# OsJ_31968 (Putative myosin), Oryza sativa

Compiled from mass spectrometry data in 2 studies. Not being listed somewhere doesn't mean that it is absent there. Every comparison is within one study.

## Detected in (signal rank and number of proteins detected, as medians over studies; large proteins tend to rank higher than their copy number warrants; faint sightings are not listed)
- leaf: no. 3800 of 7800 (1 study)
- seed: no. 4000 of 6000 (1 study)

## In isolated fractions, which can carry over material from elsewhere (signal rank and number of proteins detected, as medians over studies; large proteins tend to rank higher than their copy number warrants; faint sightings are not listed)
- leaf sheath, plasma membrane: no. 47 of 1900 (1 study)
- etiolated seedling, plasma membrane: no. 89 of 1500 (1 study)
- leaf, plasma membrane: no. 590 of 2000 (1 study)